Title: Os02g0122000 (Histone deacetylase complex subunit SAP18) in Oryza sativa

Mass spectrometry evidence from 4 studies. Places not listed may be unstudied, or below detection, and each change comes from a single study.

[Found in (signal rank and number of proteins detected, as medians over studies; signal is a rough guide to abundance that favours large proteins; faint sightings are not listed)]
  shoot [no. 1400 of 4300 (1 study)]
  shoot (Oryza sativa with Rhizoctonia solani) [no. 1500 of 4300 (1 study)]
  leaf [no. 2500 of 7500 (3 studies, 2300 to 3600)]
  seed [no. 2700 of 6000 (1 study)]